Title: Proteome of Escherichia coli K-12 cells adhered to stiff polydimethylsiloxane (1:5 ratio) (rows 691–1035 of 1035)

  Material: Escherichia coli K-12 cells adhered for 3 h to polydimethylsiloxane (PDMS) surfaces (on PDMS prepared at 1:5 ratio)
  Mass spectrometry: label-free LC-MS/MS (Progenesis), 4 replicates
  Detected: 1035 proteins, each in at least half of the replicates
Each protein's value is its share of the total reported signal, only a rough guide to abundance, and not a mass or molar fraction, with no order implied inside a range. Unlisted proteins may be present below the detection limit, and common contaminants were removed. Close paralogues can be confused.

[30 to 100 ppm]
  amn, AMP nucleosidase [P0AE12]
  ansA, L-asparaginase 1 [P0A962]
  argG, Argininosuccinate synthase [P0A6E4]
  astA, Arginine N-succinyltransferase [P0AE37]
  astB, N-succinylarginine dihydrolase [P76216]
  bglX, Periplasmic beta-glucosidase [P33363]
  coaBC, Coenzyme A biosynthesis bifunctional protein CoaBC [P0ABQ0]
  cobB, NAD-dependent protein deacylase [P75960]
  corC, Magnesium and cobalt efflux protein CorC [P0AE78]
  cra, Catabolite repressor/activator [P0ACP1]
  csrA, Carbon storage regulator [P69913]
  cysM, Cysteine synthase B [P16703]
  dadX, Alanine racemase, catabolic [P29012]
  dcd, dCTP deaminase [P28248]
  dcp, Dipeptidyl carboxypeptidase [P24171]
  dcyD, D-cysteine desulfhydrase [P76316]
  ddpA, Probable D,D-dipeptide-binding periplasmic protein DdpA [P76128]
  dhaM, PEP-dependent dihydroxyacetone kinase, phosphoryl donor subunit DhaM [P37349]
  dmsB, Anaerobic dimethyl sulfoxide reductase chain B [P18776]
  dnaA, Chromosomal replication initiator protein DnaA [P03004]
  erpA, Iron-sulfur cluster insertion protein ErpA [P0ACC3]
  evgA, DNA-binding transcriptional activator EvgA [P0ACZ4]
  fabY, Probable acyltransferase FabY [P0ADQ2]
  fadA, 3-ketoacyl-CoA thiolase FadA [P21151]
  fadR, Fatty acid metabolism regulator protein [P0A8V6]
  fdhE, Protein FdhE [P13024]
  ffh, Signal recognition particle protein [P0AGD7]
  fhuA, Ferrichrome outer membrane transporter/phage receptor [P06971]
  fic, Probable protein adenylyltransferase Fic [P20605]
  fkpB, FKBP-type 16 kDa peptidyl-prolyl cis-trans isomerase [P0AEM0]
  folA, Dihydrofolate reductase [P0ABQ4]
  folC, Dihydrofolate synthase/folylpolyglutamate synthase [P08192]
  fpr, Flavodoxin/ferredoxin--NADP reductase [P28861]
  fre, NAD(P)H-flavin reductase [P0AEN1]
  ftsY, Signal recognition particle receptor FtsY [P10121]
  garR, 2-hydroxy-3-oxopropionate reductase [P0ABQ2]
  gcvP, Glycine dehydrogenase (decarboxylating) [P33195]
  gdhA, NADP-specific glutamate dehydrogenase [P00370]
  ggt, Glutathione hydrolase proenzyme [P18956]
  ghrA, Glyoxylate/hydroxypyruvate reductase A [P75913]
  glgB, 1,4-alpha-glucan branching enzyme GlgB [P07762]
  glgP, Glycogen phosphorylase [P0AC86]
  glnB, Nitrogen regulatory protein P-II 1 [P0A9Z1]
  glpX, Fructose-1,6-bisphosphatase 1 class 2 [P0A9C9]
  gpsA, Glycerol-3-phosphate dehydrogenase [NAD(P)+] [P0A6S7]
  grxC, Glutaredoxin 3 [P0AC62]
  grxD, Glutaredoxin 4 [P0AC69]
  gsiB, Glutathione-binding protein GsiB [P75797]
  gss, Bifunctional glutathionylspermidine synthetase/amidase [P0AES0]
  hdhA, 7alpha-hydroxysteroid dehydrogenase [P0AET8]
  hemB, Delta-aminolevulinic acid dehydratase [P0ACB2]
  hemC, Porphobilinogen deaminase [P06983]
  hflX, GTPase HflX [P25519]
  hisB, Histidine biosynthesis bifunctional protein HisB [P06987]
  hisG, ATP phosphoribosyltransferase [P60757]
  hpf, Ribosome hibernation promoting factor [P0AFX0]
  ileS, Isoleucine--tRNA ligase [P00956]
  ispB, Octaprenyl diphosphate synthase [P0AD57]
  ispF, 2-C-methyl-D-erythritol 2,4-cyclodiphosphate synthase [P62617]
  ispH, 4-hydroxy-3-methylbut-2-enyl diphosphate reductase [P62623]
  kdgK, 2-dehydro-3-deoxygluconokinase [P37647]
  livJ, Leu/Ile/Val-binding protein [P0AD96]
  lldD, L-lactate dehydrogenase [P33232]
  lolA, Outer-membrane lipoprotein carrier protein [P61316]
  lolD, Lipoprotein-releasing system ATP-binding protein LolD [P75957]
  lpxC, UDP-3-O-acyl-N-acetylglucosamine deacetylase [P0A725]
  lpxD, UDP-3-O-(3-hydroxymyristoyl)glucosamine N-acyltransferase [P21645]
  malQ, 4-alpha-glucanotransferase [P15977]
  manZ, PTS system mannose-specific EIID component [P69805]
  miaB, tRNA-2-methylthio-N(6)-dimethylallyladenosine synthase [P0AEI1]
  minE, Cell division topological specificity factor [P0A734]
  mnmA, tRNA-specific 2-thiouridylase MnmA [P25745]
  modE, DNA-binding transcriptional dual regulator ModE [P0A9G8]
  murB, UDP-N-acetylenolpyruvoylglucosamine reductase [P08373]
  murD, UDP-N-acetylmuramoylalanine--D-glutamate ligase [P14900]
  murE, UDP-N-acetylmuramoyl-L-alanyl-D-glutamate--2,6-diaminopimelate ligase [P22188]
  murF, UDP-N-acetylmuramoyl-tripeptide--D-alanyl-D-alanine ligase [P11880]
  nagA, N-acetylglucosamine-6-phosphate deacetylase [P0AF18]
  nagC, DNA-binding transcriptional dual regulator NagC [P0AF20]
  nanK, N-acetylmannosamine kinase [P45425]
  nfsA, Oxygen-insensitive NADPH nitroreductase [P17117]
  nlpE, Lipoprotein NlpE [P40710]
  nrdB, Ribonucleoside-diphosphate reductase 1 subunit beta [P69924]
  nrdR, Transcriptional repressor NrdR [P0A8D0]
  otsA, Trehalose-6-phosphate synthase [P31677]
  oxyR, DNA-binding transcriptional dual regulator OxyR [P0ACQ4]
  parE, DNA topoisomerase 4 subunit B [P20083]
  pdxH, Pyridoxine/pyridoxamine 5'-phosphate oxidase [P0AFI7]
  plsB, Glycerol-3-phosphate acyltransferase [P0A7A7]
  potF, Putrescine-binding periplasmic protein PotF [P31133]
  preT, NAD-dependent dihydropyrimidine dehydrogenase subunit PreT [P76440]
  prfA, Peptide chain release factor RF1 [P0A7I0]
  prmA, Ribosomal protein L11 methyltransferase [P0A8T1]
  proB, Glutamate 5-kinase [P0A7B5]
  proC, Pyrroline-5-carboxylate reductase [P0A9L8]
  proV, Glycine betaine/proline betaine transport system ATP-binding protein ProV [P14175]
  prpB, 2-methylisocitrate lyase [P77541]
  purH, Bifunctional purine biosynthesis protein PurH [P15639]
  pyrC, Dihydroorotase [P05020]
  queC, 7-cyano-7-deazaguanine synthase [P77756]
  ravA, Regulatory ATPase RavA [P31473]
  rbsD, D-ribose pyranase [P04982]
  rbsK, Ribokinase [P0A9J6]
  rhlE, ATP-dependent RNA helicase RhlE [P25888]
  ribA, GTP cyclohydrolase-2 [P0A7I7]
  rimO, Ribosomal protein uS12 methylthiotransferase RimO [P0AEI4]
  rlmG, Ribosomal RNA large subunit methyltransferase G [P42596]
  rlmM, Ribosomal RNA large subunit methyltransferase M [P0ADR6]
  rodZ, Cytoskeleton protein RodZ [P27434]
  rpoC, DNA-directed RNA polymerase subunit beta' [P0A8T7]
  rsgA, Small ribosomal subunit biogenesis GTPase RsgA [P39286]
  rsmB, Ribosomal RNA small subunit methyltransferase B [P36929]
  rsmH, Ribosomal RNA small subunit methyltransferase H [P60390]
  sbmC, DNA gyrase inhibitor [P33012]
  speD, S-adenosylmethionine decarboxylase proenzyme [P0A7F6]
  srmB, ATP-dependent RNA helicase SrmB [P21507]
  sspB, Stringent starvation protein B [P0AFZ3]
  tdk, Thymidine kinase [P23331]
  tehB, Tellurite methyltransferase [P25397]
  tesB, Acyl-CoA thioesterase 2 [P0AGG2]
  tgt, Queuine tRNA-ribosyltransferase [P0A847]
  trhP, tRNA hydroxylation protein P [P76403]
  trmA, tRNA/tmRNA (uracil-C(5))-methyltransferase [P23003]
  trmB, tRNA (guanine-N(7)-)-methyltransferase [P0A8I5]
  truD, tRNA pseudouridine synthase D [Q57261]
  tsaC, Threonylcarbamoyl-AMP synthase [P45748]
  tsaD, tRNA N6-adenosine threonylcarbamoyltransferase [P05852]
  tyrB, Aromatic-amino-acid aminotransferase [P04693]
  tyrR, HTH-type transcriptional regulatory protein TyrR [P07604]
  ubiF, 3-demethoxyubiquinol 3-hydroxylase [P75728]
  ubiG, Ubiquinone biosynthesis O-methyltransferase [P17993]
  ubiI, 2-octaprenylphenol hydroxylase [P25535]
  ubiK, Ubiquinone biosynthesis accessory factor UbiK [Q46868]
  udk, Uridine kinase [P0A8F4]
  ung, Uracil-DNA glycosylase [P12295]
  ushA, Protein UshA [P07024]
  uup, ATP-binding protein Uup [P43672]
  waaF, Lipopolysaccharide heptosyltransferase 2 [P37692]
  wbbK, Putative glycosyltransferase WbbK [P37751]
  wecC, UDP-N-acetyl-D-mannosamine dehydrogenase [P27829]
  yaiL, Uncharacterized protein YaiL [P51024]
  yajL, Protein/nucleic acid deglycase 3 [Q46948]
  ybaB, Nucleoid-associated protein YbaB [P0A8B5]
  ybbO, Uncharacterized oxidoreductase YbbO [P0AFP4]
  ycbB, Probable L,D-transpeptidase YcbB [P22525]
  yceD, Large ribosomal RNA subunit accumulation protein YceD [P0AB28]
  yceH, UPF0502 protein YceH [P29217]
  ychN, Protein YchN [P0AB52]
  yciN, Protein YciN [P0AB61]
  ydeN, Uncharacterized sulfatase YdeN [P77318]
  ydhQ, Protein YdhQ [P77552]
  ydhV, Uncharacterized oxidoreductase YdhV [P76192]
  yeaH, UPF0229 protein YeaH [P76235]
  yecA, Uncharacterized protein YecA [P0AD05]
  yecD, Isochorismatase family protein YecD [P0ADI7]
  yegP, UPF0339 protein YegP [P76402]
  yehS, Uncharacterized protein YehS [P33355]
  yeiP, Elongation factor P-like protein [P0A6N8]
  yejK, Nucleoid-associated protein YejK [P33920]
  yfaY, NMN amidohydrolase-like protein YfaY [P77808]
  ygdR, Uncharacterized lipoprotein YgdR [P65294]
  ygeY, Uncharacterized protein YgeY [P65807]
  yghA, Uncharacterized oxidoreductase YghA [P0AG84]
  ygiB, UPF0441 protein YgiB [P0ADT2]
  ygiN, Probable quinol monooxygenase YgiN [P0ADU2]
  ygjR, Uncharacterized oxidoreductase YgjR [P42599]
  yhgF, Protein YhgF [P46837]
  yieP, Uncharacterized HTH-type transcriptional regulator YieP [P31475]
  yigL, Pyridoxal phosphate phosphatase YigL [P27848]
  yjaG, Uncharacterized protein YjaG [P32680]
  yjbR, Uncharacterized protein YjbR [P0AF50]
  ymdB, O-acetyl-ADP-ribose deacetylase [P0A8D6]

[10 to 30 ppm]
  argE, Acetylornithine deacetylase [P23908]
  argP, HTH-type transcriptional regulator ArgP [P0A8S1]
  artP, Arginine transport ATP-binding protein ArtP [P0AAF6]
  asnA, Aspartate--ammonia ligase [P00963]
  astE, Succinylglutamate desuccinylase [P76215]
  bioD2, ATP-dependent dethiobiotin synthetase BioD 2 [P0A6E9]
  chbB, PTS system N,N'-diacetylchitobiose-specific EIIB component [P69795]
  cirA, Colicin I receptor [P17315]
  cmoA, Carboxy-S-adenosyl-L-methionine synthase [P76290]
  cmoB, tRNA U34 carboxymethyltransferase [P76291]
  codA, Cytosine deaminase [P25524]
  cysD, Sulfate adenylyltransferase subunit 2 [P21156]
  dhaL, PEP-dependent dihydroxyacetone kinase, ADP-binding subunit DhaL [P76014]
  dppD, Dipeptide transport ATP-binding protein DppD [P0AAG0]
  dsdA, D-serine dehydratase [P00926]
  elaA, Protein ElaA [P0AEH3]
  era, GTPase Era [P06616]
  erfK, Probable L,D-transpeptidase ErfK/SrfK [P39176]
  fadH, 2,4-dienoyl-CoA reductase [(2E)-enoyl-CoA-producing] [P42593]
  fadM, Long-chain acyl-CoA thioesterase FadM [P77712]
  fetA, Probable iron export ATP-binding protein FetA [P77279]
  frmB, S-formylglutathione hydrolase FrmB [P51025]
  fucO, Lactaldehyde reductase [P0A9S1]
  fumC, Fumarate hydratase class II [P05042]
  galT, Galactose-1-phosphate uridylyltransferase [P09148]
  garD, Galactarate dehydratase (L-threo-forming) [P39829]
  gcvR, Glycine cleavage system transcriptional repressor [P0A9I3]
  glnQ, Glutamine transport ATP-binding protein GlnQ [P10346]
  gloB, Hydroxyacylglutathione hydrolase GloB [P0AC84]
  gmhB, D-glycero-beta-D-manno-heptose-1,7-bisphosphate 7-phosphatase [P63228]
  gsk, Guanosine-inosine kinase [P0AEW6]
  gutQ, Arabinose 5-phosphate isomerase GutQ [P17115]
  gyrA, DNA gyrase subunit A [P0AES4]
  hemE, Uroporphyrinogen decarboxylase [P29680]
  hemG, Protoporphyrinogen IX dehydrogenase [quinone] [P0ACB4]
  hemN, Oxygen-independent coproporphyrinogen III oxidase [P32131]
  hisC, Histidinol-phosphate aminotransferase [P06986]
  hisD, Histidinol dehydrogenase [P06988]
  hisF, Imidazole glycerol phosphate synthase subunit HisF [P60664]
  hisJ, Histidine-binding periplasmic protein [P0AEU0]
  hscB, Co-chaperone protein HscB [P0A6L9]
  hxpB, Hexitol phosphatase B [P77247]
  hybA, Hydrogenase-2 operon protein HybA [P0AAJ8]
  ispG, 4-hydroxy-3-methylbut-2-en-1-yl diphosphate synthase (flavodoxin) [P62620]
  kdsC, 3-deoxy-D-manno-octulosonate 8-phosphate phosphatase KdsC [P0ABZ4]
  loiP, Metalloprotease LoiP [P25894]
  lpoA, Penicillin-binding protein activator LpoA [P45464]
  lptA, Lipopolysaccharide export system protein LptA [P0ADV1]
  mak, Fructokinase [P23917]
  mdtE, Multidrug resistance protein MdtE [P37636]
  metJ, Met repressor [P0A8U6]
  mglA, Galactose/methyl galactoside import ATP-binding protein MglA [P0AAG8]
  mnmE, tRNA modification GTPase MnmE [P25522]
  mnmG, tRNA uridine 5-carboxymethylaminomethyl modification enzyme MnmG [P0A6U3]
  mog, Molybdopterin adenylyltransferase [P0AF03]
  mug, G/U mismatch-specific DNA glycosylase [P0A9H1]
  mukF, Chromosome partition protein MukF [P60293]
  murG, UDP-N-acetylglucosamine--N-acetylmuramyl-(pentapeptide) pyrophosphoryl-undecaprenol N-acetylglucosamine transferase [P17443]
  nadC, Nicotinate-nucleotide pyrophosphorylase [carboxylating] [P30011]
  nanR, HTH-type transcriptional repressor NanR [P0A8W0]
  nanY, 2,7-anhydro-N-acetylneuraminate hydratase [P39353]
  narP, Nitrate/nitrite response regulator protein NarP [P31802]
  nemA, N-ethylmaleimide reductase [P77258]
  nlpA, Lipoprotein 28 [P04846]
  nudK, GDP-mannose pyrophosphatase [P37128]
  parC, DNA topoisomerase 4 subunit A [P0AFI2]
  pdhR, Pyruvate dehydrogenase complex repressor [P0ACL9]
  pdxK, Pyridoxine/pyridoxal/pyridoxamine kinase [P40191]
  pheA, Bifunctional chorismate mutase/prephenate dehydratase [P0A9J8]
  pncC, Nicotinamide-nucleotide amidohydrolase PncC [P0A6G3]
  polA, DNA polymerase I [P00582]
  pqiB, Intermembrane transport protein PqiB [P43671]
  pqiC, Intermembrane transport lipoprotein PqiC [P0AB10]
  preA, NAD-dependent dihydropyrimidine dehydrogenase subunit PreA [P25889]
  prmB, Ribosomal protein uL3 glutamine methyltransferase [P39199]
  ptsP, Phosphoenolpyruvate-dependent phosphotransferase system [P37177]
  purD, Phosphoribosylamine--glycine ligase [P15640]
  pyrF, Orotidine 5'-phosphate decarboxylase [P08244]
  queE, 7-carboxy-7-deazaguanine synthase [P64554]
  queF, NADPH-dependent 7-cyano-7-deazaguanine reductase [Q46920]
  rbsA, Ribose import ATP-binding protein RbsA [P04983]
  rffG, dTDP-glucose 4,6-dehydratase 2 [P27830]
  ribB, 3,4-dihydroxy-2-butanone 4-phosphate synthase [P0A7J0]
  rihC, Non-specific ribonucleoside hydrolase RihC [P22564]
  rlmB, 23S rRNA (guanosine-2'-O-)-methyltransferase RlmB [P63177]
  rlmH, Ribosomal RNA large subunit methyltransferase H [P0A8I8]
  rlmJ, Ribosomal RNA large subunit methyltransferase J [P37634]
  rlmN, Dual-specificity RNA methyltransferase RlmN [P36979]
  rluD, Ribosomal large subunit pseudouridine synthase D [P33643]
  rnd, Ribonuclease D [P09155]
  rng, Ribonuclease G [P0A9J0]
  rnr, Ribonuclease R [P21499]
  rpoB, DNA-directed RNA polymerase subunit beta [P0A8V2]
  rpoN, RNA polymerase sigma-54 factor [P24255]
  rsfS, Ribosomal silencing factor RsfS [P0AAT6]
  rsmI, Ribosomal RNA small subunit methyltransferase I [P67087]
  selA, L-seryl-tRNA(Sec) selenium transferase [P0A821]
  selB, Selenocysteine-specific elongation factor [P14081]
  serB, Phosphoserine phosphatase [P0AGB0]
  smpB, SsrA-binding protein [P0A832]
  speE, Polyamine aminopropyltransferase [P09158]
  sufC, Probable ATP-dependent transporter SufC [P77499]
  sufS, Cysteine desulfurase [P77444]
  surE, 5'/3'-nucleotidase SurE [P0A840]
  tabA, Toxin-antitoxin biofilm protein TabA [P0AF96]
  truB, tRNA pseudouridine synthase B [P60340]
  tsaE, tRNA threonylcarbamoyladenosine biosynthesis protein TsaE [P0AF67]
  ubiD, 3-octaprenyl-4-hydroxybenzoate carboxy-lyase [P0AAB4]
  uspD, Universal stress protein D [P0AAB8]
  uvrD, DNA helicase II [P03018]
  wecB, UDP-N-acetylglucosamine 2-epimerase [P27828]
  ybdK, Putative glutamate--cysteine ligase 2 [P77213]
  ybgS, Uncharacterized protein YbgS [P0AAV6]
  ybhB, UPF0098 protein YbhB [P12994]
  ycbZ, Putative Lon protease homolog [P75867]
  ycgM, Oxaloacetate tautomerase YcgM [P76004]
  ydfZ, Putative selenoprotein YdfZ [P64463]
  ydgJ, Uncharacterized oxidoreductase YdgJ [P77376]
  ydhR, Putative monooxygenase YdhR [P0ACX3]
  yebE, Inner membrane protein YebE [P33218]
  yedP, Mannosyl-3-phosphoglycerate phosphatase [P76329]
  yehZ, Glycine betaine-binding protein YehZ [P33362]
  yeiE, Uncharacterized HTH-type transcriptional regulator YeiE [P0ACR4]
  yfeY, Uncharacterized protein YfeY [P76537]
  yggN, Uncharacterized protein YggN [P0ADS9]
  yggS, Pyridoxal phosphate homeostasis protein [P67080]
  ygiF, Inorganic triphosphatase [P30871]
  yhdE, dTTP/UTP pyrophosphatase [P25536]
  yiaD, Probable lipoprotein YiaD [P37665]
  yibL, Uncharacterized protein YibL [P0ADK8]
  yjgR, Uncharacterized protein YjgR [P39342]
  ypfJ, Uncharacterized protein YpfJ [P64429]
  yqcA, Flavodoxin YqcA [P65367]
  yqjH, NADPH-dependent ferric-chelate reductase [Q46871]
  ytfQ, Galactofuranose-binding protein YtfQ [P39325]
  zapD, Cell division protein ZapD [P36680]
  zur, Zinc uptake regulation protein [P0AC51]

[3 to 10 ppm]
  amyA, Cytoplasmic alpha-amylase [P26612]
  apaG, Protein ApaG [P62672]
  baeR, Transcriptional regulatory protein BaeR [P69228]
  cysE, Serine acetyltransferase [P0A9D4]
  dmsD, Tat proofreading chaperone DmsD [P69853]
  fabR, HTH-type transcriptional repressor FabR [P0ACU5]
  fimA, Type-1 fimbrial protein, A chain [P04128]
  frsA, Esterase FrsA [P04335]
  gpmB, Probable phosphoglycerate mutase GpmB [P0A7A2]
  hycE, Formate hydrogenlyase subunit 5 [P16431]
  ilvD, Dihydroxy-acid dehydratase [P05791]
  iscA, Iron-binding protein IscA [P0AAC8]
  ldcA, Murein tetrapeptide carboxypeptidase [P76008]
  lsrK, Autoinducer-2 kinase [P77432]
  mtlA, PTS system mannitol-specific EIICBA component [P00550]
  napA, Periplasmic nitrate reductase [P33937]
  nirB, Nitrite reductase (NADH) large subunit [P08201]
  rluC, Ribosomal large subunit pseudouridine synthase C [P0AA39]
  sapA, Probable ABC transporter periplasmic-binding protein SapA [Q47622]
  sufD, Iron-sulfur cluster assembly protein SufD [P77689]
  tam, Trans-aconitate 2-methyltransferase [P76145]
  tolR, Tol-Pal system protein TolR [P0ABV6]
  topA, DNA topoisomerase 1 [P06612]
  ubiH, 2-octaprenyl-6-methoxyphenol hydroxylase [P25534]
  yafC, Uncharacterized HTH-type transcriptional regulator YafC [P30864]
  yceM, Putative oxidoreductase YceM [P75931]
  ygeW, Putative carbamoyltransferase YgeW [Q46803]
  yibF, Uncharacterized GST-like protein YibF [P0ACA1]
  ynfG, Probable anaerobic dimethyl sulfoxide reductase chain YnfG [P0AAJ1]
  yoaC, Uncharacterized protein YoaC [P64490]
  ypfH, Esterase YpfH [P76561]
  zipA, Cell division protein ZipA [P77173]

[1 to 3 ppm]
  hemY, Protein HemY [P0ACB7]
  spoT, Bifunctional (p)ppGpp synthase/hydrolase SpoT [P0AG24]
  yacL, UPF0231 protein YacL [P0A8E5]

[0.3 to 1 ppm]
  rapA, RNA polymerase-associated protein RapA [P60240]